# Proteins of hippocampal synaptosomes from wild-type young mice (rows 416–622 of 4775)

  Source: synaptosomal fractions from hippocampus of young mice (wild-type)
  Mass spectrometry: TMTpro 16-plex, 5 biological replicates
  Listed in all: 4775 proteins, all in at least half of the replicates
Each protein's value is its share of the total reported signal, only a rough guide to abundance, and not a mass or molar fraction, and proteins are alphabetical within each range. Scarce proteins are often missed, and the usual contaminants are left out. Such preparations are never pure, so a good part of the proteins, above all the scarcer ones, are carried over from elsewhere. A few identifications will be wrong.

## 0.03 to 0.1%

| gene | known location |
| --- | --- |
| Abr | cell projection and dendritic spine |
| Acaa2 | mitochondrion |
| Acot9 | mitochondrion |
| Acsbg1 | cytoplasm and cytoplasmic vesicle |
| Actn2 | cytoplasm and myofibril |
| Adcy9 | cell membrane |
| Add3 | cytoplasm and cytoskeleton |
| Akap5 | postsynaptic recycling endosome membrane and cell projection |
| Aldh1b1 | mitochondrion |
| Aldh7a1 | cytoplasm and cytosol |
| Alg2 | endoplasmic reticulum |
| Ap2s1 | cell membrane and membrane |
| Arfgap1 | cytoplasm and Golgi |
| Arhgap39 | nucleus |
| Arhgdia | cytoplasm |
| Arhgef2 | cytoplasm and cytoskeleton |
| Arl8b/Arl8a | late endosome membrane and lysosome |
| Atl1 | endoplasmic reticulum and Golgi |
| Atp1b2 | cell membrane |
| Atp6v1d | membrane and cytoplasmic vesicle |
| Auh | mitochondrion |
| Basp1 | cell membrane and cell projection |
| Bcan | secreted and extracellular space |
| Bsg | cell membrane and photoreceptor inner segment |
| Cacna2d3 | membrane |
| Cacng8 | cell membrane and postsynaptic density membrane |
| Cadm3 | cell membrane and cell junction |
| Cask | nucleus and cytoplasm |
| Cct5 | cytoplasm and cytoskeleton |
| Cct6a | cytoplasm |
| Cct7 | cytoplasm |
| Cdc42bpb | cytoplasm and cell membrane |
| Cds2 | endoplasmic reticulum |
| Cep170 | cytoplasm and cytoskeleton |
| Clasp1/Clasp2 | cytoplasm and cytoskeleton |
| Clip2 | cytoplasm and cytoskeleton |
| Cnksr2 | cytoplasm and membrane |
| Cntnap1 | membrane and cell junction |
| Coro1c | cell membrane and cell projection |
| Cpe | cytoplasmic vesicle and secretory vesicle |
| Csrp1 | nucleus |
| Ctnnd1 | cell junction and adherens junction |
| Ctsd | lysosome and melanosome |
| Dars1 | cytoplasm |
| Dbnl | cytoplasm and cytoskeleton |
| Ddb1 | cytoplasm and nucleus |
| Dlgap1 | cell membrane and postsynaptic density |
| Dlgap3 | cell membrane and postsynaptic density |
| Dnajc5 | cytoplasm and cytosol |
| Dnm3 | cytoplasm and cytoskeleton |
| Dync1li1 | cytoplasm and chromosome |
| Eef1g |  |
| Ehd3 | recycling endosome membrane and cell membrane |
| Eif3a | cytoplasm and cytoskeleton |
| Epha4 | cell membrane and cell projection |
| Eprs1 | cytoplasm and cytosol |
| Erlin2 | endoplasmic reticulum |
| Etfa | mitochondrion |
| Etfb | mitochondrion |
| Etfdh | mitochondrion |
| Ezr | apical cell membrane and cell projection |
| Farp1 | cell membrane and synapse |
| Flot1 | cell membrane and endosome |
| Ganab | endoplasmic reticulum and Golgi |
| Gda |  |
| Gdap1/Gdap1l1 | mitochondrion and cytoplasm |
| Gk | mitochondrion and nucleus |
| Gnai3/Gnao1/Gnai2/… | cytoplasm and cell membrane |
| Gnaq | cell membrane and Golgi |
| Gnas/Gna12/Gnai3/… | cell membrane |
| Gnaz | membrane |
| Gnb2 | cytoplasm and perinuclear region |
| Gpd1 | cytoplasm |
| Gphn | postsynaptic cell membrane and cell membrane |
| Gpm6a | cell membrane and cell projection |
| Gpr158 | cell membrane and postsynaptic cell membrane |
| Grin2a | cell projection and dendritic spine |
| Grm3 | cell membrane |
| Gsn | cytoplasm and cytoskeleton |
| Hadhb | mitochondrion and endoplasmic reticulum |
| Hba |  |
| Hbb-b1 |  |
| Hsd17b4 | peroxisome |
| Hspa1a/Hspa8/Hspa2 | cytoplasm and nucleus |
| Hspa2 | cytoplasm and cytoskeleton |
| Hspe1 | mitochondrion |
| Iars2 | mitochondrion |
| Iqsec2 | cytoplasm |
| Itsn1 | endomembrane system and synapse |
| Ivd | mitochondrion |
| Kcnab2 | cytoplasm and membrane |
| Kctd12 | presynaptic cell membrane and postsynaptic cell membrane |
| Kif5b/Kif5c | cytoplasm and cytoskeleton |
| Kif5c | cytoplasm and cytoskeleton |
| Kpnb1 | cytoplasm and nucleus |
| Lancl2 | nucleus and cytoplasm |
| Lap3 | cytoplasm |
| Madd | cell membrane and cytoplasm |
| Maob/Maoa | mitochondrion |
| Map2k1 | cytoplasm and cytoskeleton |
| Mapk1 | cytoplasm and cytoskeleton |
| Mapk3/Mapk1 | cytoplasm and nucleus |
| Mapre3 | cytoplasm and cytoskeleton |
| Mbp | myelin membrane and cytoplasm |
| Mfn2 | mitochondrion |
| Mical3 | cytoplasm and cell cortex |
| Mink1 | cytoplasm and postsynaptic density |
| Mtarc2 | mitochondrion and peroxisome |
| Mtch2 | mitochondrion |
| Mthfd1l | mitochondrion |
| Myh14/Myh11/Myh9/… |  |
| Myo6 | Golgi and nucleus |
| Nbea | membrane and endomembrane system |
| Ncald |  |
| Nceh1 | cell membrane and microsome |
| Ndufa13 | mitochondrion and nucleus |
| Ndufb6 | mitochondrion |
| Nipsnap2 | mitochondrion and cytoplasm |
| Nme2/Nme1 | cytoplasm and cell projection |
| Nomo1 | endoplasmic reticulum |
| Ntm | cell membrane |
| Ola1 | cytoplasm and nucleus |
| Otub1 | cytoplasm |
| Pabpc1 | cytoplasm and stress granule |
| Pacs1 | Golgi |
| Pafah1b1 | cytoplasm and cytoskeleton |
| Pak1 | cytoplasm and cell junction |
| Pakap | apical cell membrane |
| Park7 | cell membrane and cytoplasm |
| Pcca | mitochondrion |
| Pdhx | mitochondrion |
| Pfn1 | cytoplasm and cytoskeleton |
| Pgm1 | cytoplasm |
| Pgm2l1 | cytoplasm and cytosol |
| Phf24 |  |
| Phgdh |  |
| Pip5k1c | cell membrane and endomembrane system |
| Pitpna/Pitpnb | cytoplasm and nucleus |
| Pitrm1 | mitochondrion |
| Plp1 | cell membrane and myelin membrane |
| Plppr4 | postsynaptic density membrane |
| Plxna1 | cell membrane |
| Ppfia2 | cytoplasm and cell surface |
| Ppid | cytoplasm and nucleus |
| Ppp2cb/Ppp2ca | cytoplasm and nucleus |
| Ppp3cb | cytoplasm |
| Ppp3r1 | cytoplasm and cytosol |
| Prkce | cytoplasm and cytoskeleton |
| Psmc3 | cytoplasm and nucleus |
| Psmd1 |  |
| Ptprd | membrane |
| Pygm/Pygb |  |
| Rab14 | recycling endosome and early endosome membrane |
| Rab3c/Rab3d | cell membrane |
| Rab6b/Rab6a | Golgi and endoplasmic reticulum |
| Rapgef2 | cytoplasm and perinuclear region |
| Rdx/Msn/Ezr | cell membrane and cytoplasm |
| Relch | recycling endosome and Golgi |
| Rhob | late endosome membrane and cell membrane |
| Rpl3 | nucleus and nucleolus |
| Rpl5 | cytoplasm and nucleus |
| Rpl6 | cytoplasm and cytosol |
| Rpl7 | cytoplasm |
| Rps2 | cytoplasm and nucleus |
| Rps3 | cytoplasm and nucleus |
| Samm50 | mitochondrion and cytoplasm |
| Sars1 | cytoplasm and nucleus |
| Sbf1 | cytoplasm and perinuclear region |
| Scai | membrane and nucleus |
| Scamp5 | cell membrane and Golgi |
| Sdhb | mitochondrion |
| Septin2 | cytoplasm and cytoskeleton |
| Septin8/Septin11 | cytoplasm and cytoskeleton |
| Septin9 | cytoplasm and cytoskeleton |
| Sfxn3 | mitochondrion |
| Shank3 | cytoplasm and synapse |
| Sipa1l1 | cytoplasm and cytoskeleton |
| Sirpa | membrane |
| Skt | cytoplasm and cytoskeleton |
| Slc25a18/Slc25a22 | mitochondrion |
| Slc6a1 | cell membrane and presynapse |
| Slc6a11 | cell membrane |
| Slk | cytoplasm |
| Snap47 | endomembrane system and cytoplasm |
| Snca | cytoplasm and membrane |
| Sod2 | mitochondrion |
| Srgap3 |  |
| Syt7 | cell membrane and presynaptic cell membrane |
| Taldo1 | nucleus and cytoplasm |
| Timm44 | mitochondrion |
| Tmod2 | cytoplasm and cytoskeleton |
| Tnc | secreted and extracellular space |
| Tnks1bp1 | nucleus and cytoplasm |
| Tomm40 | mitochondrion |
| Tpp2 | cytoplasm and nucleus |
| Tppp | Golgi and cytoplasm |
| Trio | cytoplasm and cell projection |
| Ttc7b | cytoplasm and cytosol |
| Tuba4a | cytoplasm and cytoskeleton |
| Tubb5 | cytoplasm and cytoskeleton |
| Ubr4 | cytoplasm and cytoskeleton |
| Vamp3/Vamp2 | early endosome membrane and recycling endosome membrane |
| Vcl | cell membrane and cell junction |
| Vps35 | cytoplasm and membrane |
| Wasf1 | cytoplasm and cytoskeleton |
| Wfs1 | endoplasmic reticulum and cytoplasmic vesicle |
| Yars1 | cytoplasm and nucleus |